Title: ATP synthase subunit d, mitochondrial (ATP5H), Gallus gallus

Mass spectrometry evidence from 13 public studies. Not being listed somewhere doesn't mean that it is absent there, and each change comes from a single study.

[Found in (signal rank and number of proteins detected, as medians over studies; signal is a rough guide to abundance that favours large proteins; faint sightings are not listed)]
- liver — rank 76 of 3300 (2 studies, 50 to 100)
- skeletal muscle — rank 49 of 1000 (1 study)
- chondrogenic micromass culture — rank 160 of 5900 (1 study)
- brain — rank 200 of 6300 (1 study)
- midbrain — rank 200 of 5800 (1 study)
- breast muscle — rank 200 of 840 (2 studies, 190 to 220)
- DT40 cells — rank 510 of 5100 (2 studies, 100 to 920)
- embryonic fibroblasts — rank 600 of 2300 (1 study)
- bursa of Fabricius (Gallus gallus with Reticuloendotheliosis virus) — rank 2600 of 5600 (1 study)

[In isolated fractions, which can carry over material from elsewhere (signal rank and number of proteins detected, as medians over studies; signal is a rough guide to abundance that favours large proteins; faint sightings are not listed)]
- pectoralis major muscle, sarcoplasmic reticulum — rank 63 of 1700 (1 study)

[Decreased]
- day 15 vs day 1 of chondrogenic culture [chondrogenic micromass cultures from chicken embryonic limb bud chondroprogenitor cells]: 3.6× (n=3)
- day 6 vs day 1 of chondrogenic culture [chondrogenic micromass cultures from chicken embryonic limb bud chondroprogenitor cells]: 4× (n=3)

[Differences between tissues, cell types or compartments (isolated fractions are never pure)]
- migrasomes (trypsin) vs cell body [Gallus gallus embryo cells]: 2.3× higher (n=2)